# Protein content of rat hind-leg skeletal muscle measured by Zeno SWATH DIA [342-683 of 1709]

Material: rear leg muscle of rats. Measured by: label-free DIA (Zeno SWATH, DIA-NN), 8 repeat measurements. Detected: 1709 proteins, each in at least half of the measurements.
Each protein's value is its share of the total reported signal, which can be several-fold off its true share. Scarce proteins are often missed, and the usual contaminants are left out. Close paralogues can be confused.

Ube2d3 (Ubiquitin-conjugating enzyme E2 D3) [P61078]	0.033%
Hmgb1 (High mobility group protein B1) [P63159]	0.033%
Rps18 (Small ribosomal subunit protein uS13) [P62271]	0.033%
Glud1 (Glutamate dehydrogenase 1, mitochondrial) [P10860]	0.032%
Rpl34 (Large ribosomal subunit protein eL34) [P11250]	0.032%
Rps4x (Small ribosomal subunit protein eS4) [P62703]	0.032%
Rpl27 (Large ribosomal subunit protein eL27) [P61354]	0.032%
Esd (S-formylglutathione hydrolase) [B0BNE5]	0.031%
Ahcy (Adenosylhomocysteinase) [P10760]	0.031%
Ptms (Parathymosin) [P04550]	0.031%
Smpx (Small muscular protein) [Q925F0]	0.031%
Hspa5 (Endoplasmic reticulum chaperone BiP) [P06761]	0.031%
Stip1 (Stress-induced-phosphoprotein 1) [O35814]	0.031%
Ech1 (Delta(3,5)-Delta(2,4)-dienoyl-CoA isomerase, mitochondrial) [Q62651]	0.031%
Carnmt1 (Carnosine N-methyltransferase) [Q5BJZ6]	0.031%
Rhoa (Transforming protein RhoA) [P61589]	0.03%
Anxa2 (Annexin A2) [Q07936]	0.03%
Vapb (Vesicle-associated membrane protein-associated protein B) [Q9Z269]	0.03%
Etfdh (Electron transfer flavoprotein-ubiquinone oxidoreductase, mitochondrial) [Q6UPE1]	0.03%
H1-5 (Histone H1.5) [D3ZBN0]	0.03%
Reep5 (Receptor expression-enhancing protein 5) [B2RZ37]	0.03%
Psma1 (Proteasome subunit alpha type-1) [P18420]	0.03%
Hsdl2 (Hydroxysteroid dehydrogenase-like protein 2) [Q4V8F9]	0.029%
Timm13 (Mitochondrial import inner membrane translocase subunit Tim13) [P62076]	0.029%
Hnrnpa3 (Heterogeneous nuclear ribonucleoprotein A3) [Q6URK4]	0.029%
Tubb5 (Tubulin beta-5 chain) [P69897]	0.029%
Hspb8 (Heat shock protein beta-8) [Q9EPX0]	0.029%
Sdhd (Succinate dehydrogenase [ubiquinone] cytochrome b small subunit, mitochondrial) [Q6PCT8]	0.029%
Spg7 (Mitochondrial inner membrane m-AAA protease component paraplegin) [Q7TT47]	0.029%
Ybx3 (Y-box-binding protein 3) [Q62764]	0.029%
Rpl23 (Large ribosomal subunit protein uL14) [P62832]	0.029%
Prkaca (cAMP-dependent protein kinase catalytic subunit alpha) [P27791]	0.029%
C1qbp (Complement component 1 Q subcomponent-binding protein, mitochondrial) [O35796]	0.028%
Rpl27a (Large ribosomal subunit protein uL15) [P18445]	0.028%
Rpl11 (Large ribosomal subunit protein uL5) [P62914]	0.028%
Krt18 (Keratin, type I cytoskeletal 18) [Q5BJY9]	0.028%
Diaph1 (Protein diaphanous homolog 1) [F1M775]	0.028%
Phka1 (Phosphorylase b kinase regulatory subunit alpha, skeletal muscle isoform) [Q64649]	0.028%
Rpl7 (Large ribosomal subunit protein uL30) [P05426]	0.028%
Ube2v2 (Ubiquitin-conjugating enzyme E2 variant 2) [Q7M767]	0.028%
Cfl1 (Cofilin-1) [P45592]	0.028%
Rpl15 (Large ribosomal subunit protein eL15) [P61314]	0.028%
Rps11 (Small ribosomal subunit protein uS17) [P62282]	0.028%
Cct2 (T-complex protein 1 subunit beta) [Q5XIM9]	0.028%
Pgam1 (Phosphoglycerate mutase 1) [P25113]	0.027%
Csrp3 (Cysteine and glycine-rich protein 3) [P50463]	0.027%
Rpl21 (Large ribosomal subunit protein eL21) [P20280]	0.027%
Tagln2 (Transgelin-2) [Q5XFX0]	0.027%
Ehd2 (EH domain-containing protein 2) [Q4V8H8]	0.027%
Decr1 (2,4-dienoyl-CoA reductase [(3E)-enoyl-CoA-producing], mitochondrial) [Q64591]	0.027%
Stbd1 (Starch-binding domain-containing protein 1) [Q5FVN1]	0.027%
Cd59 (CD59 glycoprotein) [P27274]	0.027%
Cct3 (T-complex protein 1 subunit gamma) [Q6P502]	0.027%
Calu (Calumenin) [O35783]	0.027%
Rpl36 (Large ribosomal subunit protein eL36) [P39032]	0.026%
Ube2d1 (Ubiquitin-conjugating enzyme E2 D1) [D3ZDK2]	0.026%
Acp1 (Low molecular weight phosphotyrosine protein phosphatase) [P41498]	0.026%
Eci2 (Enoyl-CoA delta isomerase 2) [Q5XIC0]	0.026%
Psma7 (Proteasome subunit alpha type-7) [P48004]	0.026%
Pfn2 (Profilin-2) [Q9EPC6]	0.026%
Rps27 (Small ribosomal subunit protein eS27) [Q71TY3]	0.026%
Glrx3 (Glutaredoxin-3) [Q9JLZ1]	0.026%
Acot2 (Acyl-coenzyme A thioesterase 2, mitochondrial) [O55171]	0.025%
Msn (Moesin) [O35763]	0.025%
Nup98 (Nuclear pore complex protein Nup98-Nup96) [P49793]	0.025%, seen in 6 of 8
Anxa5 (Annexin A5) [P14668]	0.025%
Krt8 (Keratin, type II cytoskeletal 8) [Q10758]	0.025%
Copg2 (Coatomer subunit gamma-2) [D4ABY2]	0.025%, seen in 6 of 8
Ndufa5 (NADH dehydrogenase [ubiquinone] 1 alpha subcomplex subunit 5) [Q63362]	0.025%
Vcl (Vinculin) [P85972]	0.025%
Ywhaz (14-3-3 protein zeta/delta) [P63102]	0.025%
Phkg1 (Phosphorylase b kinase gamma catalytic chain, skeletal muscle/heart isoform) [P13286]	0.025%
Hnrnpk (Heterogeneous nuclear ribonucleoprotein K) [P61980]	0.025%
Naxe (NAD(P)H-hydrate epimerase) [B0BNM1]	0.025%
Rplp0 (Large ribosomal subunit protein uL10) [P19945]	0.025%
Tecr (Very-long-chain enoyl-CoA reductase) [Q64232]	0.024%
Ppp1cb (Serine/threonine-protein phosphatase PP1-beta catalytic subunit) [P62142]	0.024%
Rab6a (Ras-related protein Rab-6A) [Q9WVB1]	0.024%
Samm50 (Sorting and assembly machinery component 50 homolog) [Q6AXV4]	0.024%
Hspb2 (Heat shock protein beta-2) [O35878]	0.024%
Tnnt2 (Troponin T, cardiac muscle) [P50753]	0.024%
Pdlim1 (PDZ and LIM domain protein 1) [P52944]	0.024%
Cpt1b (Carnitine O-palmitoyltransferase 1, muscle isoform) [Q63704]	0.024%
Arhgdia (Rho GDP-dissociation inhibitor 1) [Q5XI73]	0.024%
Rpl19 (Large ribosomal subunit protein eL19) [P84100]	0.023%
Rnh1 (Ribonuclease inhibitor) [P29315]	0.023%
Jph2 (Junctophilin-2) [Q2PS20]	0.023%
Cct4 (T-complex protein 1 subunit delta) [Q7TPB1]	0.023%
Camk2g (Calcium/calmodulin-dependent protein kinase type II subunit gamma) [P11730]	0.023%
Nid1 (Nidogen-1) [P08460]	0.023%
Rpl31 (Large ribosomal subunit protein eL31) [P62902]	0.023%
Mapk14 (Mitogen-activated protein kinase 14) [P70618]	0.023%
Cap2 (Adenylyl cyclase-associated protein 2) [P52481]	0.023%
Tubb2a (Tubulin beta-2A chain) [P85108]	0.023%
St13 (Hsc70-interacting protein) [P50503]	0.023%
Gsn (Gelsolin) [Q68FP1]	0.023%
Gars1 (Glycine--tRNA ligase) [Q5I0G4]	0.022%
Ahsg (Alpha-2-HS-glycoprotein) [P24090]	0.022%
Aldh9a1 (4-trimethylaminobutyraldehyde dehydrogenase) [Q9JLJ3]	0.022%
Atic (Bifunctional purine biosynthesis protein ATIC) [O35567]	0.022%
Eloc (Elongin-C) [P83941]	0.022%
Nampt (Nicotinamide phosphoribosyltransferase) [Q80Z29]	0.022%
Cavin4 (Caveolae-associated protein 4) [B1PRL5]	0.022%
Dynll1 (Dynein light chain 1, cytoplasmic) [P63170]	0.022%, seen in 7 of 8
Ndufv3 (NADH dehydrogenase [ubiquinone] flavoprotein 3, mitochondrial) [Q6PCU8]	0.021%
Rps7 (Small ribosomal subunit protein eS7) [P62083]	0.021%
Ube2d2b (Ubiquitin-conjugating enzyme E2 D2B) [P70711]	0.021%, seen in 7 of 8
Cpt2 (Carnitine O-palmitoyltransferase 2, mitochondrial) [P18886]	0.021%
Igh-1a (Ig gamma-2B chain C region) [P20761]	0.021%
Cct5 (T-complex protein 1 subunit epsilon) [Q68FQ0]	0.021%
Prelp (Prolargin) [Q9EQP5]	0.021%
Dnm1l (Dynamin-1-like protein) [O35303]	0.021%
Tppp3 (Tubulin polymerization-promoting protein family member 3) [Q5PPN5]	0.021%
Lypla1 (Acyl-protein thioesterase 1) [P70470]	0.021%
Pkia (cAMP-dependent protein kinase inhibitor alpha) [P63249]	0.021%
Cd36 (Platelet glycoprotein 4) [Q07969]	0.021%
Ctsd (Cathepsin D) [P24268]	0.021%
Hnrnph2 (Heterogeneous nuclear ribonucleoprotein H2) [Q6AY09]	0.021%
Mpz (Myelin protein P0) [P06907]	0.021%
Serbp1 (SERPINE1 mRNA-binding protein 1) [Q6AXS5]	0.021%
Qdpr (Dihydropteridine reductase) [P11348]	0.021%
Elob (Elongin-B) [P62870]	0.021%
Psmb1 (Proteasome subunit beta type-1) [P18421]	0.02%
Fah (Fumarylacetoacetase) [P25093]	0.02%
Pno1 (RNA-binding protein PNO1) [Q6VBQ8]	0.02%, seen in 6 of 8
Bsg (Basigin) [P26453]	0.02%
Prkar2a (cAMP-dependent protein kinase type II-alpha regulatory subunit) [P12368]	0.02%
Cmbl (Carboxymethylenebutenolidase homolog) [Q7TP52]	0.02%
Ppib (Peptidyl-prolyl cis-trans isomerase B) [P24368]	0.02%
Cdc42 (Cell division control protein 42 homolog) [Q8CFN2]	0.02%
Rab11b (Ras-related protein Rab-11B) [O35509]	0.02%
Ppp2r1b (Serine/threonine-protein phosphatase 2A 65 kDa regulatory subunit A beta isoform) [Q4QQT4]	0.02%
Ppp2ca (Serine/threonine-protein phosphatase 2A catalytic subunit alpha isoform) [P63331]	0.02%
Gpt (Alanine aminotransferase 1) [P25409]	0.02%
Gda (Guanine deaminase) [Q9WTT6]	0.02%
Selenbp1 (Methanethiol oxidase) [Q8VIF7]	0.02%
Gpx1 (Glutathione peroxidase 1) [P04041]	0.02%
Myl9 (Myosin regulatory light polypeptide 9) [Q64122]	0.02%
Fxr1 (RNA-binding protein FXR1) [Q5XI81]	0.02%
Hprt1 (Hypoxanthine-guanine phosphoribosyltransferase) [P27605]	0.02%
Cyb5r1 (NADH-cytochrome b5 reductase 1) [Q5EB81]	0.02%
Cacna1s (Voltage-dependent L-type calcium channel subunit alpha-1S) [Q02485]	0.019%
Eif3j (Eukaryotic translation initiation factor 3 subunit J) [A0JPM9]	0.019%
Gnai2 (Guanine nucleotide-binding protein G(i) subunit alpha-2) [P04897]	0.019%
Hibadh (3-hydroxyisobutyrate dehydrogenase, mitochondrial) [P29266]	0.019%
Exoc4 (Exocyst complex component 4) [Q62824]	0.019%
Dpysl2 (Dihydropyrimidinase-related protein 2) [P47942]	0.019%
Ppp3ca (Protein phosphatase 3 catalytic subunit alpha) [P63329]	0.019%
Apoe (Apolipoprotein E) [P02650]	0.019%
Eml1 (Echinoderm microtubule-associated protein-like 1) [Q4V8C3]	0.019%
Hnrnpdl (Heterogeneous nuclear ribonucleoprotein D-like) [Q3SWU3]	0.018%
Hsp90b1 (Endoplasmin) [Q66HD0]	0.018%
Ptges3 (Prostaglandin E synthase 3) [P83868]	0.018%
Myl4 (Myosin light chain 4) [P17209]	0.018%
Rap1b (Ras-related protein Rap-1b) [Q62636]	0.018%
Prkar1a (cAMP-dependent protein kinase type I-alpha regulatory subunit) [P09456]	0.018%
Cdk5rap3 (CDK5 regulatory subunit-associated protein 3) [Q9JLH7]	0.018%
Prkaa2 (5'-AMP-activated protein kinase catalytic subunit alpha-2) [Q09137]	0.018%
Camk2a (Calcium/calmodulin-dependent protein kinase type II subunit alpha) [P11275]	0.018%
Capns1 (Calpain small subunit 1) [Q64537]	0.018%
Adh5 (Alcohol dehydrogenase class-3) [P12711]	0.018%
Ca1 (Carbonic anhydrase 1) [B0BNN3]	0.018%
Rab7a (Ras-related protein Rab-7a) [P09527]	0.018%
Hnrnpu (Heterogeneous nuclear ribonucleoprotein U) [Q6IMY8]	0.018%
Lrpprc (Leucine-rich PPR motif-containing protein, mitochondrial) [Q5SGE0]	0.018%
Ca2 (Carbonic anhydrase 2) [P27139]	0.018%
Thoc6 (THO complex subunit 6 homolog) [Q6AY87]	0.017%, seen in 4 of 8
Map4 (Microtubule-associated protein 4) [Q5M7W5]	0.017%
Ywhab (14-3-3 protein beta/alpha) [P35213]	0.017%
Dmd (Dystrophin) [P11530]	0.017%
Tagln (Transgelin) [P31232]	0.017%
Ccdc50 (Coiled-coil domain-containing protein 50) [Q810U0]	0.017%, seen in 7 of 8
Rps14 (Small ribosomal subunit protein uS11) [P13471]	0.017%
Psmc3 (26S proteasome regulatory subunit 6A) [Q63569]	0.017%
Tst (Thiosulfate sulfurtransferase) [P24329]	0.017%
Slc25a20 (Mitochondrial carnitine/acylcarnitine carrier protein) [P97521]	0.017%
Gstp1 (Glutathione S-transferase P) [P04906]	0.017%
Mtdh (Protein LYRIC) [Q9Z1W6]	0.017%
Col5a1 (Collagen alpha-1(V) chain) [Q9JI03]	0.017%
Pdia3 (Protein disulfide-isomerase A3) [P11598]	0.017%
Tcp1 (T-complex protein 1 subunit alpha) [P28480]	0.017%
Hsp90aa1 (Heat shock protein HSP 90-alpha) [P82995]	0.017%
Nedd8 (Ubiquitin-like protein NEDD8) [Q71UE8]	0.017%
Fgb (Fibrinogen beta chain) [P14480]	0.017%
Cdk16 (Cyclin-dependent kinase 16) [Q63686]	0.017%, seen in 7 of 8
Tmod1 (Tropomodulin-1) [P70567]	0.016%
Cltc (Clathrin heavy chain 1) [P11442]	0.016%
Syncrip (Heterogeneous nuclear ribonucleoprotein Q) [Q7TP47]	0.016%
Psmc1 (26S proteasome regulatory subunit 4) [P62193]	0.016%
Ampd3 (AMP deaminase 3) [O09178]	0.016%, seen in 5 of 8
Ddb1 (DNA damage-binding protein 1) [Q9ESW0]	0.016%
Paics (Bifunctional phosphoribosylaminoimidazole carboxylase/phosphoribosylaminoimidazole succinocarboxamide synthetase) [P51583]	0.016%
Atp1b2 (Sodium/potassium-transporting ATPase subunit beta-2) [P13638]	0.016%
Pgls (6-phosphogluconolactonase) [P85971]	0.016%
Ak3 (GTP:AMP phosphotransferase AK3, mitochondrial) [P29411]	0.016%
Cmpk1 (UMP-CMP kinase) [Q4KM73]	0.016%
Mthfd1 (C-1-tetrahydrofolate synthase, cytoplasmic) [P27653]	0.016%
Ssr1 (Translocon-associated protein subunit alpha) [Q7TPJ0]	0.016%
Ddx39b (Spliceosome RNA helicase Ddx39b) [Q63413]	0.016%
Psma3 (Proteasome subunit alpha type-3) [P18422]	0.016%
Cpa3 (Mast cell carboxypeptidase A) [P21961]	0.016%
Gc (Vitamin D-binding protein) [P04276]	0.016%
Gsto1 (Glutathione S-transferase omega-1) [Q9Z339]	0.016%
Ptgr2 (Prostaglandin reductase 2) [Q5BK81]	0.016%
Fgg (Fibrinogen gamma chain) [P02680]	0.016%
Eif4e (Eukaryotic translation initiation factor 4E) [P63074]	0.016%
Apoa4 (Apolipoprotein A-IV) [P02651]	0.016%
Fasn (Fatty acid synthase) [P12785]	0.016%
Rab10 (Ras-related protein Rab-10) [P35281]	0.016%
Tbca (Tubulin-specific chaperone A) [Q6PEC1]	0.015%
Ces1c (Carboxylesterase 1C) [P10959]	0.015%
Calb2 (Calretinin) [P47728]	0.015%, seen in 6 of 8
Acsl6 (Long-chain-fatty-acid--CoA ligase 6) [P33124]	0.015%
Aprt (Adenine phosphoribosyltransferase) [P36972]	0.015%
Psma2 (Proteasome subunit alpha type-2) [P17220]	0.015%
Cavin2 (Caveolae-associated protein 2) [Q66H98]	0.015%
Rpl32 (Large ribosomal subunit protein eL32) [P62912]	0.015%
Psma4 (Proteasome subunit alpha type-4) [P21670]	0.015%
Ank3 (Ankyrin-3) [O70511]	0.015%
Psma6 (Proteasome subunit alpha type-6) [P60901]	0.015%
Atp1b1 (Sodium/potassium-transporting ATPase subunit beta-1) [P07340]	0.015%
Fam162a (Protein FAM162A) [Q4QQV3]	0.015%
Hspa4 (Heat shock 70 kDa protein 4) [O88600]	0.015%
Pbxip1 (Pre-B-cell leukemia transcription factor-interacting protein 1) [A2VD12]	0.015%
Cyb5a (Cytochrome b5) [P00173]	0.015%
Skp1 (S-phase kinase-associated protein 1) [Q6PEC4]	0.015%
Blmh (Bleomycin hydrolase) [P70645]	0.015%
Capn3 (Calpain-3) [P16259]	0.015%
Itpa (Inosine triphosphate pyrophosphatase) [D3ZW55]	0.015%
Psmb7 (Proteasome subunit beta type-7) [Q9JHW0]	0.015%
Psme2 (Proteasome activator complex subunit 2) [Q63798]	0.015%
Canx (Calnexin) [P35565]	0.015%
Crtc2 (CREB-regulated transcription coactivator 2) [Q3LRZ1]	0.015%, seen in 5 of 8
Mt-nd5 (NADH-ubiquinone oxidoreductase chain 5) [P11661]	0.015%
Atox1 (Copper transport protein ATOX1) [Q9WUC4]	0.015%
Gstm7 (Glutathione S-transferase Mu 7) [P08009]	0.015%
Cacnb3 (Voltage-dependent L-type calcium channel subunit beta-3) [P54287]	0.015%
Psma5 (Proteasome subunit alpha type-5) [P34064]	0.014%
Hmgb2 (High mobility group protein B2) [P52925]	0.014%
Map2k1 (Dual specificity mitogen-activated protein kinase kinase 1) [Q01986]	0.014%
Aifm1 (Apoptosis-inducing factor 1, mitochondrial) [Q9JM53]	0.014%
Fga (Fibrinogen alpha chain) [P06399]	0.014%
Nap1l4 (Nucleosome assembly protein 1-like 4) [Q5U2Z3]	0.014%
Coq6 (Ubiquinone biosynthesis monooxygenase COQ6, mitochondrial) [Q68FU7]	0.014%
Nsfl1c (NSFL1 cofactor p47) [O35987]	0.014%
Txnl1 (Thioredoxin-like protein 1) [Q920J4]	0.014%
Hnrnpa1 (Heterogeneous nuclear ribonucleoprotein A1) [P04256]	0.014%
Rars1 (Arginine--tRNA ligase, cytoplasmic) [P40329]	0.014%
Ehd1 (EH domain-containing protein 1) [Q641Z6]	0.014%
Speg (Striated muscle-specific serine/threonine-protein kinase) [Q63638]	0.014%
Dars1 (Aspartate--tRNA ligase, cytoplasmic) [P15178]	0.014%
Rab5a (Ras-related protein Rab-5A) [M0RC99]	0.014%
Hnrnpd (Heterogeneous nuclear ribonucleoprotein D0) [Q9JJ54]	0.014%
Dctn2 (Dynactin subunit 2) [Q6AYH5]	0.014%
Gmpr (GMP reductase 1) [Q9Z244]	0.013%
Ndufa11 (NADH dehydrogenase [ubiquinone] 1 alpha subcomplex subunit 11) [Q80W89]	0.013%
Prepl (Prolyl endopeptidase-like) [Q5HZA6]	0.013%
Psmb2 (Proteasome subunit beta type-2) [P40307]	0.013%
Psmc5 (26S proteasome regulatory subunit 8) [P62198]	0.013%
Mat2a (S-adenosylmethionine synthase isoform type-2) [P18298]	0.013%
Fn1 (Fibronectin) [P04937]	0.013%
Ncl (Nucleolin) [P13383]	0.013%
Glul (Glutamine synthetase) [P09606]	0.013%
Gsta3 (Glutathione S-transferase alpha-3) [P04904]	0.013%
Anxa1 (Annexin A1) [P07150]	0.013%
Acsl5 (Long-chain-fatty-acid--CoA ligase 5) [O88813]	0.013%, seen in 7 of 8
Pdk2 ([Pyruvate dehydrogenase (acetyl-transferring)] kinase isozyme 2, mitochondrial) [Q64536]	0.013%
Mapk1 (Mitogen-activated protein kinase 1) [P63086]	0.013%
Bcat2 (Branched-chain-amino-acid aminotransferase, mitochondrial) [O35854]	0.013%
Mcpt1 (Mast cell protease 1) [P09650]	0.013%
Cbr1 (Carbonyl reductase [NADPH] 1) [P47727]	0.013%
Gnb2 (Guanine nucleotide-binding protein G(I)/G(S)/G(T) subunit beta-2) [P54313]	0.013%
Anp32a (Acidic leucine-rich nuclear phosphoprotein 32 family member A) [P49911]	0.013%
Mpi (Mannose-6-phosphate isomerase) [Q68FX1]	0.013%
Dync1i2 (Cytoplasmic dynein 1 intermediate chain 2) [Q62871]	0.013%
Aco1 (Cytoplasmic aconitate hydratase) [Q63270]	0.013%
Vat1 (Synaptic vesicle membrane protein VAT-1 homolog) [Q3MIE4]	0.013%
Crp (C-reactive protein) [P48199]	0.013%
Psmc2 (26S proteasome regulatory subunit 7) [Q63347]	0.013%
Taldo1 (Transaldolase) [Q9EQS0]	0.013%
Txnrd2 (Thioredoxin reductase 2, mitochondrial) [Q9Z0J5]	0.013%
Ppid (Peptidyl-prolyl cis-trans isomerase D) [Q6DGG0]	0.013%
Capn1 (Calpain-1 catalytic subunit) [P97571]	0.013%
Mapre3 (Microtubule-associated protein RP/EB family member 3) [Q5XIT1]	0.013%
Capn2 (Calpain-2 catalytic subunit) [Q07009]	0.012%
Stim1 (Stromal interaction molecule 1) [P84903]	0.012%
Macroh2a1 (Core histone macro-H2A.1) [Q02874]	0.012%
Rps17 (Small ribosomal subunit protein eS17) [P04644]	0.012%
Rad23b (UV excision repair protein RAD23 homolog B) [Q4KMA2]	0.012%
Lap3 (Cytosol aminopeptidase) [Q68FS4]	0.012%
Nedd4 (E3 ubiquitin-protein ligase NEDD4) [Q62940]	0.012%
Hp (Haptoglobin) [P06866]	0.012%
Impa1 (Inositol monophosphatase 1) [P97697]	0.012%
Rab18 (Ras-related protein Rab-18) [Q5EB77]	0.012%
Psmc4 (26S proteasome regulatory subunit 6B) [Q63570]	0.012%
Myh10 (Myosin-10) [Q9JLT0]	0.012%
Mapk12 (Mitogen-activated protein kinase 12) [Q63538]	0.012%
Lamb2 (Laminin subunit beta-2) [P15800]	0.012%
Rtcb (RNA-splicing ligase RtcB homolog) [Q6AYT3]	0.012%
Psmd11 (26S proteasome non-ATPase regulatory subunit 11) [F1LMZ8]	0.012%
Psmb4 (Proteasome subunit beta type-4) [P34067]	0.012%
Timm9 (Mitochondrial import inner membrane translocase subunit Tim9) [Q9WV97]	0.012%
Bckdha (2-oxoisovalerate dehydrogenase subunit alpha, mitochondrial) [P11960]	0.012%
Nono (Non-POU domain-containing octamer-binding protein) [Q5FVM4]	0.012%
Lmnb1 (Lamin-B1) [P70615]	0.012%
Psmb6 (Proteasome subunit beta type-6) [P28073]	0.012%
Txn2 (Thioredoxin, mitochondrial) [P97615]	0.012%
Sars1 (Serine--tRNA ligase, cytoplasmic) [Q6P799]	0.012%
Cdc37 (Hsp90 co-chaperone Cdc37) [Q63692]	0.012%
Tkt (Transketolase) [P50137]	0.012%
Psmd13 (26S proteasome non-ATPase regulatory subunit 13) [B0BN93]	0.012%
Anxa3 (Annexin A3) [P14669]	0.012%
Ddost (Dolichyl-diphosphooligosaccharide--protein glycosyltransferase 48 kDa subunit) [Q641Y0]	0.012%
Lman1 (Protein ERGIC-53) [Q62902]	0.012%
Crkl (Crk-like protein) [Q5U2U2]	0.012%
Gstt2 (Glutathione S-transferase theta-2) [P30713]	0.012%
Akr1a1 (Aldo-keto reductase family 1 member A1) [P51635]	0.012%
Pcca (Propionyl-CoA carboxylase alpha chain, mitochondrial) [P14882]	0.012%
Vcan (Versican core protein) [Q9ERB4]	0.011%
Ak2 (Adenylate kinase 2, mitochondrial) [P29410]	0.011%
Rpl37a (Large ribosomal subunit protein eL43) [P61515]	0.011%
Cat (Catalase) [P04762]	0.011%
Hk2 (Hexokinase-2) [P27881]	0.011%
Camk2b (Calcium/calmodulin-dependent protein kinase type II subunit beta) [P08413]	0.011%
Vars1 (Valine--tRNA ligase) [Q04462]	0.011%
Igg-2a (Ig gamma-2A chain C region) [P20760]	0.011%
Bgn (Biglycan) [P47853]	0.011%
Aldh4a1 (Delta-1-pyrroline-5-carboxylate dehydrogenase, mitochondrial) [P0C2X9]	0.011%
Ppp3r1 (Calcineurin subunit B type 1) [P63100]	0.011%
Tmem11 (Transmembrane protein 11, mitochondrial) [B0BN86]	0.011%
Fabp5 (Fatty acid-binding protein 5) [P55053]	0.011%
Rala (Ras-related protein Ral-A) [P63322]	0.011%
Sorbs2 (Sorbin and SH3 domain-containing protein 2) [O35413]	0.011%, seen in 6 of 8
Khdrbs1 (KH domain-containing, RNA-binding, signal transduction-associated protein 1) [Q91V33]	0.011%
Hrg (Histidine-rich glycoprotein) [Q99PS8]	0.011%
Akr1b7 (Aldo-keto reductase family 1 member B7) [Q5RJP0]	0.011%
Anxa4 (Annexin A4) [P55260]	0.011%
Crip2 (Cysteine-rich protein 2) [P36201]	0.011%, seen in 7 of 8
Derpc (Decreased expression in renal and prostate cancer protein) [B2RYL1]	0.011%, seen in 7 of 8
Pitpna (Phosphatidylinositol transfer protein alpha isoform) [P16446]	0.011%
Ddx1 (ATP-dependent RNA helicase DDX1) [Q641Y8]	0.011%
Cd47 (Leukocyte surface antigen CD47) [P97829]	0.011%